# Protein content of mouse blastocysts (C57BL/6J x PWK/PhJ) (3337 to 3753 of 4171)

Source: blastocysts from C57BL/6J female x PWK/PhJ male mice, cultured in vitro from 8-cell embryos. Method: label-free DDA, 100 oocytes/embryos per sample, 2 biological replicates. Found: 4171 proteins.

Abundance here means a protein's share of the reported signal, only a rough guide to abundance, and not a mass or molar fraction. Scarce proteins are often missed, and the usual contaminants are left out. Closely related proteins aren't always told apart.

symbol,name,abundance (ppm),seen in
Mea1,Male-enhanced antigen 1,7.1,1/2
Ttk,Dual specificity protein kinase TTK,7,1/2
Ppp3r1,Calcineurin subunit B type 1,7,1/2
Fam169a,Soluble lamin-associated protein of 75 kDa,7,1/2
Eef1akmt1,EEF1A lysine methyltransferase 1,7,2/2
Snx8,Sorting nexin-8,7,2/2
Tomm20,Mitochondrial import receptor subunit TOM20 homolog,6.9,1/2
H1-0,Histone H1.0,6.9,1/2
Utp11,Probable U3 small nucleolar RNA-associated protein 11,6.9,1/2
Dmap1,DNA methyltransferase 1-associated protein 1,6.9,1/2
Naaa,N-acylethanolamine-hydrolyzing acid amidase,6.9,2/2
Hagh,"Hydroxyacylglutathione hydrolase, mitochondrial",6.9,2/2
Ypel1/Ypel2,Protein yippee-like 1,6.9,1/2
Timm8b,Mitochondrial import inner membrane translocase subunit Tim8 B,6.9,1/2
Gins3,DNA replication complex GINS protein PSF3,6.9,2/2
Caskin1,Caskin-1,6.9,1/2
Edc3,Enhancer of mRNA-decapping protein 3,6.9,2/2
Hip1r,Huntingtin-interacting protein 1-related protein,6.9,2/2
Ghitm,Growth hormone-inducible transmembrane protein,6.9,1/2
Acp5,Tartrate-resistant acid phosphatase type 5,6.8,1/2
Mphosph8,M-phase phosphoprotein 8,6.8,1/2
Nfyb,Nuclear transcription factor Y subunit beta,6.8,2/2
Spryd7,SPRY domain-containing protein 7,6.8,1/2
Tax1bp1,Tax1-binding protein 1 homolog,6.8,1/2
Ddx55,ATP-dependent RNA helicase DDX55,6.8,2/2
Med8,Mediator of RNA polymerase II transcription subunit 8,6.8,1/2
Hectd3,E3 ubiquitin-protein ligase HECTD3,6.8,2/2
Gosr2,Golgi SNAP receptor complex member 2,6.8,1/2
Slc22a5,Organic cation/carnitine transporter 2,6.7,2/2
Emc3,ER membrane protein complex subunit 3,6.7,1/2
Usp28,Ubiquitin carboxyl-terminal hydrolase 28,6.7,2/2
Hbs1l,HBS1-like protein,6.7,2/2
Eif4ebp2,Eukaryotic translation initiation factor 4E-binding protein 2,6.7,1/2
Hsd17b6,17-beta-hydroxysteroid dehydrogenase type 6,6.7,1/2
Sipa1l1,Signal-induced proliferation-associated 1-like protein 1,6.6,1/2
Txnrd2,"Thioredoxin reductase 2, mitochondrial",6.6,1/2
Gtf3c1,General transcription factor 3C polypeptide 1,6.6,1/2
Phf23,PHD finger protein 23,6.6,1/2
Mrpl45,Large ribosomal subunit protein mL45,6.6,1/2
Apbb1,Amyloid beta precursor protein binding family B member 1,6.6,2/2
Vps39,Vam6/Vps39-like protein,6.6,2/2
Ehmt1,Histone-lysine N-methyltransferase EHMT1,6.6,1/2
Upf2,Regulator of nonsense transcripts 2,6.6,1/2
Commd6,COMM domain-containing protein 6,6.6,1/2
Nsmce1,Non-structural maintenance of chromosomes element 1 homolog,6.6,1/2
Lars2,"Probable leucine--tRNA ligase, mitochondrial",6.6,2/2
Dgat1,Diacylglycerol O-acyltransferase 1,6.6,1/2
Heatr5b,HEAT repeat-containing protein 5B,6.6,2/2
Kyat3,Kynurenine--oxoglutarate transaminase 3,6.5,1/2
Myo1d,Unconventional myosin-Id,6.5,1/2
Cbll1,E3 ubiquitin-protein ligase Hakai,6.5,2/2
Ddx31,ATP-dependent DNA helicase DDX31,6.5,2/2
Naprt,Nicotinate phosphoribosyltransferase,6.5,1/2
Kif22,Kinesin-like protein KIF22,6.5,2/2
Synj1,Synaptojanin-1,6.4,2/2
Ifitm3,Interferon-induced transmembrane protein 3,6.4,1/2
Isoc2a,Isochorismatase domain-containing protein 2A,6.4,2/2
Mrpl32,Large ribosomal subunit protein bL32m,6.4,1/2
Ccdc136,Coiled-coil domain-containing protein 136,6.4,1/2
Mogs,Mannosyl-oligosaccharide glucosidase,6.4,2/2
Susd2,Sushi domain-containing protein 2,6.4,1/2
Slc44a2,Choline transporter-like protein 2,6.4,2/2
Entpd2,Ectonucleoside triphosphate diphosphohydrolase 2,6.4,1/2
Llgl1,Lethal(2) giant larvae protein homolog 1,6.4,1/2
Tasor,Protein TASOR,6.3,2/2
Cct6b,T-complex protein 1 subunit zeta-2,6.3,1/2
Gadd45gip1,Large ribosomal subunit protein mL64,6.3,1/2
Becn1,Beclin-1,6.3,1/2
Appl1,DCC-interacting protein 13-alpha,6.3,1/2
Coq8b,"Atypical kinase COQ8B, mitochondrial",6.3,2/2
Golga7,Golgin subfamily A member 7,6.2,1/2
Pom121,Nuclear envelope pore membrane protein POM 121,6.2,2/2
Tbc1d23,TBC1 domain family member 23,6.2,1/2
Wbp4,WW domain-binding protein 4,6.2,1/2
Chmp7,Charged multivesicular body protein 7,6.2,2/2
Rnaseh2b,Ribonuclease H2 subunit B,6.2,1/2
Camsap1,Calmodulin-regulated spectrin-associated protein 1,6.2,1/2
Morc3,MORC family CW-type zinc finger protein 3,6.2,1/2
Dnase2,Deoxyribonuclease-2-alpha,6.2,1/2
Elp2,Elongator complex protein 2,6.2,1/2
Ect2,Protein ECT2,6.2,2/2
Nherf4,Na(+)/H(+) exchange regulatory cofactor NHE-RF4,6.2,2/2
Coq5,"2-methoxy-6-polyprenyl-1,4-benzoquinol methylase, mitochondrial",6.1,1/2
Gdap2,Ganglioside-induced differentiation-associated protein 2,6.1,1/2
Nt5c3b,7-methylguanosine phosphate-specific 5'-nucleotidase,6.1,2/2
Ubac2,Ubiquitin-associated domain-containing protein 2,6.1,1/2
Wdr33,pre-mRNA 3' end processing protein WDR33,6.1,1/2
Plekhg3,Pleckstrin homology domain-containing family G member 3,6.1,1/2
Otud4,OTU domain-containing protein 4,6.1,1/2
Aip,AH receptor-interacting protein,6,1/2
Sgf29,SAGA-associated factor 29,6,2/2
Hddc2,5'-deoxynucleotidase HDDC2,6,1/2
Coa6,Cytochrome c oxidase assembly factor 6 homolog,6,1/2
Abr,Active breakpoint cluster region-related protein,6,2/2
Rad23a,UV excision repair protein RAD23 homolog A,6,1/2
Fbxo22,F-box only protein 22,6,1/2
Tmem30a,Cell cycle control protein 50A,6,1/2
Gys1,"Glycogen [starch] synthase, muscle",6,2/2
Ppp4r3b,Serine/threonine-protein phosphatase 4 regulatory subunit 3B,6,2/2
Abitram,Protein Abitram,6,1/2
Mrps11,Small ribosomal subunit protein uS11m,6,1/2
Specc1l,Cytospin-A,6,1/2
Hmox1,Heme oxygenase 1,6,2/2
Tyro3,Tyrosine-protein kinase receptor TYRO3,6,2/2
Bet1,BET1 homolog,6,1/2
Tsg101,Tumor susceptibility gene 101 protein,6,1/2
Htra1,Serine protease HTRA1,5.9,2/2
Anxa8,Annexin A8,5.9,1/2
Cr1l,Complement component receptor 1-like protein,5.9,1/2
Dap,Death-associated protein 1,5.9,1/2
Pik3c3,Phosphatidylinositol 3-kinase catalytic subunit type 3,5.9,2/2
Hint3,Adenosine 5'-monophosphoramidase HINT3,5.9,1/2
Brd1,Bromodomain-containing protein 1,5.9,2/2
Vps26c,Vacuolar protein sorting-associated protein 26C,5.9,2/2
Cyth2,Cytohesin-2,5.9,1/2
Trim43b/Trim43c,Tripartite motif-containing protein 43B,5.9,2/2
Minpp1,Multiple inositol polyphosphate phosphatase 1,5.9,2/2
Brd2,Bromodomain-containing protein 2,5.9,2/2
Itpk1,Inositol-tetrakisphosphate 1-kinase,5.9,1/2
Uqcc1,Ubiquinol-cytochrome c reductase complex assembly factor 1,5.9,1/2
Ppm1f,Protein phosphatase 1F,5.9,1/2
Rdh13,Retinol dehydrogenase 13,5.9,1/2
Tsen15,tRNA-splicing endonuclease subunit Sen15,5.9,2/2
Itgb5,Integrin beta-5,5.8,1/2
Golph3,Golgi phosphoprotein 3,5.8,2/2
Mrpl52,Large ribosomal subunit protein mL52,5.8,1/2
Spc24,Kinetochore protein Spc24,5.8,1/2
Usp8,Ubiquitin carboxyl-terminal hydrolase 8,5.8,1/2
Med23,Mediator of RNA polymerase II transcription subunit 23,5.8,2/2
Stambp,STAM-binding protein,5.8,1/2
Smarcc2,SWI/SNF complex subunit SMARCC2,5.8,1/2
Nkap,NF-kappa-B-activating protein,5.8,1/2
Arhgef18,Rho guanine nucleotide exchange factor 18,5.8,1/2
Fbxl19,F-box/LRR-repeat protein 19,5.8,1/2
Atr,Serine/threonine-protein kinase ATR,5.8,2/2
Trappc11,Trafficking protein particle complex subunit 11,5.7,1/2
Cert1,Ceramide transfer protein,5.7,1/2
Tbl1x,F-box-like/WD repeat-containing protein TBL1X,5.7,1/2
Epn2,Epsin-2,5.7,1/2
Slc7a1,High affinity cationic amino acid transporter 1,5.7,1/2
Nudt16l1,Tudor-interacting repair regulator protein,5.7,1/2
Ercc3,General transcription and DNA repair factor IIH helicase/translocase subunit XPB,5.7,1/2
Aurkb,Aurora kinase B,5.7,2/2
Oxa1l,Mitochondrial inner membrane protein OXA1L,5.7,1/2
Pycr2/Pycr1,Pyrroline-5-carboxylate reductase 2,5.6,1/2
Galt,Galactose-1-phosphate uridylyltransferase,5.6,1/2
Gpr161,G-protein coupled receptor 161,5.6,1/2
Gpatch11,G patch domain-containing protein 11,5.6,1/2
Slc6a14,Sodium- and chloride-dependent neutral and basic amino acid transporter B(0+),5.6,1/2
Wdr89,WD repeat-containing protein 89,5.6,1/2
Dnajc24,DnaJ homolog subfamily C member 24,5.6,2/2
Lsg1,Large subunit GTPase 1 homolog,5.6,1/2
Psrc1,Proline/serine-rich coiled-coil protein 1,5.6,1/2
Dicer1,Endoribonuclease Dicer,5.6,2/2
Pik3cd,"Phosphatidylinositol 4,5-bisphosphate 3-kinase catalytic subunit delta isoform",5.6,2/2
Ncapd3,Condensin-2 complex subunit D3,5.5,2/2
Stn1,CST complex subunit STN1,5.5,2/2
Gipc1,PDZ domain-containing protein GIPC1,5.5,1/2
Gde1,Glycerophosphodiester phosphodiesterase 1,5.5,1/2
Mre11,Double-strand break repair protein MRE11,5.5,1/2
Tprkb,EKC/KEOPS complex subunit Tprkb,5.5,2/2
Pde12,"2',5'-phosphodiesterase 12",5.5,1/2
Clcn5,H(+)/Cl(-) exchange transporter 5,5.5,2/2
Esyt2,Extended synaptotagmin-2,5.4,2/2
Naa20,N-alpha-acetyltransferase 20,5.4,1/2
Oard1,ADP-ribose glycohydrolase OARD1,5.4,1/2
Ncor1,Nuclear receptor corepressor 1,5.4,2/2
Sfxn1,Sideroflexin-1,5.4,2/2
Mrpl28,Large ribosomal subunit protein bL28m,5.4,1/2
Eif4g3,Eukaryotic translation initiation factor 4 gamma 3,5.4,1/2
Arhgef16,Rho guanine nucleotide exchange factor 16,5.4,1/2
Coq7,"NADPH-dependent 3-demethoxyubiquinone 3-hydroxylase, mitochondrial",5.4,1/2
Sec31b,Protein transport protein Sec31B,5.4,1/2
Micos10,MICOS complex subunit Mic10,5.4,1/2
Vps13a,Intermembrane lipid transfer protein VPS13A,5.4,2/2
Prmt9,Protein arginine N-methyltransferase 9,5.4,2/2
Rap2c,Ras-related protein Rap-2c,5.3,1/2
Hic2,Hypermethylated in cancer 2 protein,5.3,1/2
Rnf220,E3 ubiquitin-protein ligase Rnf220,5.3,1/2
Git1,ARF GTPase-activating protein GIT1,5.3,1/2
Tfap2d,Transcription factor AP-2-delta,5.3,1/2
Akt1s1,Proline-rich AKT1 substrate 1,5.3,1/2
Fbxo7,F-box only protein 7,5.3,1/2
Q922M7,Ashwin,5.3,2/2
Prkci,Protein kinase C iota type,5.3,1/2
Q6PIU9,Uncharacterized protein FLJ45252 homolog,5.3,1/2
Efemp1,EGF-containing fibulin-like extracellular matrix protein 1,5.3,1/2
Zbtb7b,Zinc finger and BTB domain-containing protein 7B,5.3,1/2
Timmdc1,"Complex I assembly factor TIMMDC1, mitochondrial",5.3,1/2
Utp6,U3 small nucleolar RNA-associated protein 6 homolog,5.2,1/2
Pum2,Pumilio homolog 2,5.2,1/2
Cog2,Conserved oligomeric Golgi complex subunit 2,5.2,1/2
Syngr1,Synaptogyrin-1,5.2,1/2
Gins4,DNA replication complex GINS protein SLD5,5.2,2/2
Synrg,Synergin gamma,5.2,1/2
Aak1,AP2-associated protein kinase 1,5.2,1/2
Prkcz,Protein kinase C zeta type,5.2,1/2
Mipep,Mitochondrial intermediate peptidase,5.2,1/2
Erc1,ELKS/Rab6-interacting/CAST family member 1,5.2,1/2
Bcl7b,B-cell CLL/lymphoma 7 protein family member B,5.2,1/2
Nsmce2,E3 SUMO-protein ligase NSE2,5.1,1/2
Cwc22,Pre-mRNA-splicing factor CWC22 homolog,5.1,2/2
Pramel7,Preferentially expressed antigen in melanoma-like protein 7,5.1,1/2
Stk3,Serine/threonine-protein kinase 3,5.1,1/2
Commd5,COMM domain-containing protein 5,5.1,1/2
Commd8,COMM domain-containing protein 8,5.1,2/2
Polb,DNA polymerase beta,5.1,1/2
Rab3ip,Rab-3A-interacting protein,5,2/2
Ppp1r13l,RelA-associated inhibitor,5,1/2
Eif2s3y,"Eukaryotic translation initiation factor 2 subunit 3, Y-linked",5,1/2
Higd1a,"HIG1 domain family member 1A, mitochondrial",5,2/2
Magt1,Dolichyl-diphosphooligosaccharide--protein glycosyltransferase subunit MAGT1,5,1/2
Unc119b,Protein unc-119 homolog B,5,1/2
Trappc13,Trafficking protein particle complex subunit 13,5,1/2
Gmppa,Mannose-1-phosphate guanylyltransferase regulatory subunit alpha,5,2/2
Aagab,Alpha- and gamma-adaptin-binding protein p34,5,1/2
Alas1,"5-aminolevulinate synthase, non-specific, mitochondrial",5,1/2
Abat,"4-aminobutyrate aminotransferase, mitochondrial",5,2/2
Epn1,Epsin-1,5,1/2
Spry4,Protein sprouty homolog 4,5,1/2
Gtf2a1,Transcription initiation factor IIA subunit 1,5,1/2
Pnpla6,Patatin-like phospholipase domain-containing protein 6,5,2/2
Cenpe,Centromere-associated protein E,5,1/2
Rbbp6,E3 ubiquitin-protein ligase RBBP6,4.9,1/2
Ctbp1,C-terminal-binding protein 1,4.9,1/2
Pi4ka,Phosphatidylinositol 4-kinase alpha,4.9,2/2
Lsr,Lipolysis-stimulated lipoprotein receptor,4.9,1/2
Fbln1,Fibulin-1,4.9,1/2
Polr3c,DNA-directed RNA polymerase III subunit RPC3,4.9,2/2
Mvb12a,Multivesicular body subunit 12A,4.9,1/2
Snf8,Vacuolar-sorting protein SNF8,4.9,1/2
Osbpl11,Oxysterol-binding protein-related protein 11,4.9,1/2
Grtp1,Growth hormone-regulated TBC protein 1,4.9,1/2
Nat14,Probable N-acetyltransferase 14,4.9,1/2
Kdm1b,Lysine-specific histone demethylase 1B,4.9,1/2
Tom1l2,TOM1-like protein 2,4.8,1/2
Acp6,Lysophosphatidic acid phosphatase type 6,4.8,1/2
Ate1,Arginyl-tRNA--protein transferase 1,4.8,1/2
Mrps6,Small ribosomal subunit protein bS6m,4.8,2/2
Ddrgk1,DDRGK domain-containing protein 1,4.8,1/2
Pter,N-acetyltaurine hydrolase,4.8,1/2
Golga3,Golgin subfamily A member 3,4.8,1/2
Tulp3,Tubby-related protein 3,4.7,1/2
Ccs,Copper chaperone for superoxide dismutase,4.7,1/2
Tsen34,tRNA-splicing endonuclease subunit Sen34,4.7,1/2
Iqsec1,IQ motif and SEC7 domain-containing protein 1,4.7,2/2
Stag1,Cohesin subunit SA-1,4.7,1/2
Paip2,Polyadenylate-binding protein-interacting protein 2,4.7,1/2
Ubr2,E3 ubiquitin-protein ligase UBR2,4.7,1/2
Odf1,Outer dense fiber protein 1,4.7,1/2
Zfp57,Zinc finger protein 57,4.7,1/2
Nectin1,Nectin-1,4.7,1/2
Slco2a1,Solute carrier organic anion transporter family member 2A1,4.7,2/2
Zbtb8os,Protein archease,4.7,1/2
Knop1,Lysine-rich nucleolar protein 1,4.7,1/2
Cdk12,Cyclin-dependent kinase 12,4.7,1/2
Lrch4,Leucine-rich repeat and calponin homology domain-containing protein 4,4.7,2/2
Gpn1,GPN-loop GTPase 1,4.7,1/2
Mx1,Interferon-induced GTP-binding protein Mx1,4.6,1/2
Entpd1,Ectonucleoside triphosphate diphosphohydrolase 1,4.6,1/2
Rsrc1,Serine/Arginine-related protein 53,4.6,1/2
Slc20a1,Sodium-dependent phosphate transporter 1,4.6,1/2
Hpf1,Histone PARylation factor 1,4.6,1/2
Elp4,Elongator complex protein 4,4.6,1/2
Slmap,Sarcolemmal membrane-associated protein,4.6,1/2
Arln,Sarcoplasmic/endoplasmic reticulum calcium ATPase regulator ARLN,4.6,1/2
Prpf39,Pre-mRNA-processing factor 39,4.6,1/2
Max,Protein max,4.6,1/2
Rtf2,Replication termination factor 2,4.6,1/2
Mtrfr,Mitochondrial translation release factor in rescue,4.6,1/2
Wac,WW domain-containing adapter protein with coiled-coil,4.6,1/2
Mrpl24,Large ribosomal subunit protein uL24m,4.6,1/2
Wdr37,WD repeat-containing protein 37,4.6,1/2
Crbn,Protein cereblon,4.5,1/2
Smc6,Structural maintenance of chromosomes protein 6,4.5,1/2
Xpo6,Exportin-6,4.5,1/2
Dph6,Diphthine--ammonia ligase,4.5,2/2
Mrpl30,Large ribosomal subunit protein uL30m,4.5,1/2
Btbd1,BTB/POZ domain-containing protein 1,4.5,1/2
Aldh1b1,"Aldehyde dehydrogenase X, mitochondrial",4.5,1/2
LRWD1,Leucine-rich repeat and WD repeat-containing protein 1,4.5,1/2
Add3,Gamma-adducin,4.5,1/2
Zfyve16,Zinc finger FYVE domain-containing protein 16,4.5,1/2
Cpped1,Serine/threonine-protein phosphatase CPPED1,4.5,1/2
Pmf1,Polyamine-modulated factor 1,4.4,1/2
Lnpk,Endoplasmic reticulum junction formation protein lunapark,4.4,1/2
Dusp3,Dual specificity protein phosphatase 3,4.4,1/2
Dph5,Diphthine methyl ester synthase,4.4,1/2
Kif20b,Kinesin-like protein KIF20B,4.4,1/2
Fdx1,"Adrenodoxin, mitochondrial",4.4,1/2
Tor1b,Torsin-1B,4.4,1/2
Nsd1,"Histone-lysine N-methyltransferase, H3 lysine-36 specific",4.4,2/2
Ascc2,Activating signal cointegrator 1 complex subunit 2,4.4,2/2
Ptpn1,Tyrosine-protein phosphatase non-receptor type 1,4.4,1/2
Rrm2b,Ribonucleoside-diphosphate reductase subunit M2 B,4.4,2/2
Rps6kb2,Ribosomal protein S6 kinase beta-2,4.4,1/2
Fam118a,Protein FAM118A,4.3,2/2
Ambra1,Activating molecule in BECN1-regulated autophagy protein 1,4.3,1/2
Rint1,RAD50-interacting protein 1,4.3,2/2
Lipt2,"Octanoyl-[acyl-carrier-protein]:protein N-octanoyltransferase LIPT2, mitochondrial",4.3,2/2
Otulin,Ubiquitin thioesterase otulin,4.3,1/2
Ralb,Ras-related protein Ral-B,4.3,1/2
Eno3,Beta-enolase,4.3,1/2
Ggta1,"N-acetyllactosaminide alpha-1,3-galactosyltransferase",4.3,1/2
Nrf1,Nuclear respiratory factor 1,4.3,1/2
Vps16,Vacuolar protein sorting-associated protein 16 homolog,4.3,1/2
Rnaseh2c,Ribonuclease H2 subunit C,4.3,1/2
Dclk2,Serine/threonine-protein kinase DCLK2,4.3,1/2
Atf7ip,Activating transcription factor 7-interacting protein 1,4.3,1/2
Rabgap1,Rab GTPase-activating protein 1,4.3,1/2
Ciao2a,Cytosolic iron-sulfur assembly component 2A,4.3,1/2
Cox15,Heme A synthase COX15,4.3,2/2
Abraxas2,BRISC complex subunit Abraxas 2,4.3,1/2
Spc25,Kinetochore protein Spc25,4.3,1/2
Ciao3,Cytosolic iron-sulfur assembly component 3,4.2,2/2
Ttc19,"Tetratricopeptide repeat protein 19, mitochondrial",4.2,1/2
Abhd14b,Putative protein-lysine deacylase ABHD14B,4.2,1/2
Cnot8,CCR4-NOT transcription complex subunit 8,4.2,1/2
Abhd16a,Phosphatidylserine lipase ABHD16A,4.2,1/2
Mettl2,tRNA N(3)-cytidine methyltransferase METTL2,4.2,1/2
Col4a2,Collagen alpha-2(IV) chain,4.2,1/2
Dnmt3a,DNA (cytosine-5)-methyltransferase 3A,4.2,1/2
Cog8,Conserved oligomeric Golgi complex subunit 8,4.2,2/2
Asl,Argininosuccinate lyase,4.2,2/2
Wdr20,WD repeat-containing protein 20,4.2,1/2
Scamp5,Secretory carrier-associated membrane protein 5,4.1,1/2
Fkbp5,Peptidyl-prolyl cis-trans isomerase FKBP5,4.1,1/2
Psmg3,Proteasome assembly chaperone 3,4.1,1/2
Spdl1,Protein Spindly,4.1,1/2
Erlin1,Erlin-1,4.1,1/2
Ilk,Scaffold protein ILK,4.1,1/2
Anapc4,Anaphase-promoting complex subunit 4,4.1,1/2
Pigt,GPI-anchor transamidase component PIGT,4.1,2/2
Txlng,Gamma-taxilin,4.1,2/2
Epb41l4b,Band 4.1-like protein 4B,4.1,1/2
Med4,Mediator of RNA polymerase II transcription subunit 4,4.1,1/2
Tmem63b,Mechanosensitive cation channel TMEM63B,4.1,1/2
Rpusd2,Pseudouridylate synthase RPUSD2,4.1,1/2
Setd1a,Histone-lysine N-methyltransferase SETD1A,4.1,2/2
Med21,Mediator of RNA polymerase II transcription subunit 21,4.1,2/2
Sfmbt2,Scm-like with four MBT domains protein 2,4.1,1/2
Acss2,"Acetyl-coenzyme A synthetase, cytoplasmic",4.1,1/2
Exoc8,Exocyst complex component 8,4.1,1/2
Wdr13,WD repeat-containing protein 13,4.1,1/2
Gstm2/Gstm7/Gstm4,Glutathione S-transferase Mu 2,4,1/2
Cstf2t,Cleavage stimulation factor subunit 2 tau variant,4,1/2
Exoc4,Exocyst complex component 4,4,1/2
Them4,Acyl-coenzyme A thioesterase THEM4,4,1/2
Galk2,N-acetylgalactosamine kinase,4,2/2
Scnm1,Sodium channel modifier 1,4,1/2
Atg12,Ubiquitin-like protein ATG12,4,1/2
Hdac6,Protein deacetylase HDAC6,4,1/2
Zfyve21,Zinc finger FYVE domain-containing protein 21,4,1/2
Lnpep,Leucyl-cystinyl aminopeptidase,4,2/2
Nras,GTPase NRas,3.9,1/2
Pyurf,"Protein preY, mitochondrial",3.9,1/2
Anapc13,Anaphase-promoting complex subunit 13,3.9,1/2
Naa40,N-alpha-acetyltransferase 40,3.9,1/2
Sesn2,Sestrin-2,3.9,1/2
Ttc33,Tetratricopeptide repeat protein 33,3.9,1/2
Cadm1,Cell adhesion molecule 1,3.9,1/2
Vps26b,Vacuolar protein sorting-associated protein 26B,3.9,1/2
Tbx3,T-box transcription factor TBX3,3.9,1/2
Caap1,Caspase activity and apoptosis inhibitor 1,3.9,1/2
Znf326,DBIRD complex subunit ZNF326,3.9,1/2
Ddx50,ATP-dependent RNA helicase DDX50,3.9,2/2
Btrc,F-box/WD repeat-containing protein 1A,3.9,1/2
Pak1,Serine/threonine-protein kinase PAK 1,3.9,2/2
Commd1,COMM domain-containing protein 1,3.9,1/2
Slc25a12,"Electrogenic aspartate/glutamate antiporter SLC25A12, mitochondrial",3.9,2/2
Comtd1,Catechol O-methyltransferase domain-containing protein 1,3.9,2/2
Vps51,Vacuolar protein sorting-associated protein 51 homolog,3.9,1/2
Rdh11,Retinol dehydrogenase 11,3.9,1/2
Polr3f,DNA-directed RNA polymerase III subunit RPC6,3.8,1/2
Smyd1,Histone-lysine N-methyltransferase Smyd1,3.8,1/2
Mlh1,DNA mismatch repair protein Mlh1,3.8,1/2
Rras,Ras-related protein R-Ras,3.8,1/2
Lpgat1,Acyl-CoA:lysophosphatidylglycerol acyltransferase 1,3.8,1/2
Pttg1,Securin,3.8,1/2
Bcap29,B-cell receptor-associated protein 29,3.8,1/2
Mrpl55,Large ribosomal subunit protein mL55,3.8,1/2
Znf148,Zinc finger protein 148,3.8,1/2
Dgcr8,Microprocessor complex subunit DGCR8,3.8,1/2
Abcb9,ABC-type oligopeptide transporter ABCB9,3.8,2/2
Fez2,Fasciculation and elongation protein zeta-2,3.8,1/2
Inf2,Inverted formin-2,3.8,1/2
Ndufaf3,NADH dehydrogenase [ubiquinone] 1 alpha subcomplex assembly factor 3,3.8,1/2
Kif14,Kinesin-like protein KIF14,3.8,2/2
Snapin,SNARE-associated protein Snapin,3.8,1/2
Pals2,Protein PALS2,3.7,1/2
Fdx2,"Ferredoxin-2, mitochondrial",3.7,1/2
Bub1,Mitotic checkpoint serine/threonine-protein kinase BUB1,3.7,1/2
Ska1,SKA complex subunit 1,3.7,1/2
Polr1g,DNA-directed RNA polymerase I subunit RPA34,3.7,1/2
Myo18a,Unconventional myosin-XVIIIa,3.7,1/2
Plod2,"Procollagen-lysine,2-oxoglutarate 5-dioxygenase 2",3.7,1/2
Trrap,Transformation/transcription domain-associated protein,3.7,2/2
Gmeb2,Glucocorticoid modulatory element-binding protein 2,3.7,2/2
Rfx1,MHC class II regulatory factor RFX1,3.7,1/2
Agpat4,1-acyl-sn-glycerol-3-phosphate acyltransferase delta,3.7,1/2
Nipbl,Nipped-B-like protein,3.7,1/2
Bcl2l1,Bcl-2-like protein 1,3.7,1/2
Mettl1,tRNA (guanine-N(7)-)-methyltransferase,3.7,1/2
Spast,Spastin,3.6,2/2
Cst3,Cystatin-C,3.6,1/2
Gtf2h4,General transcription factor IIH subunit 4,3.6,1/2
Srsf4,Serine/arginine-rich splicing factor 4,3.6,1/2
Eaf1,ELL-associated factor 1,3.6,1/2
Mapk3,Mitogen-activated protein kinase 3,3.6,1/2
Rabac1,Prenylated Rab acceptor protein 1,3.6,1/2
Pusl1,tRNA pseudouridine synthase-like 1,3.6,1/2
Echdc1,Ethylmalonyl-CoA decarboxylase,3.6,1/2
Ptcd2,"Pentatricopeptide repeat-containing protein 2, mitochondrial",3.6,1/2
Frs2,Fibroblast growth factor receptor substrate 2,3.6,1/2
Cetn3,Centrin-3,3.6,1/2
Pik3c2a,Phosphatidylinositol 4-phosphate 3-kinase C2 domain-containing subunit alpha,3.5,1/2
Tp53bp2,Apoptosis-stimulating of p53 protein 2,3.5,1/2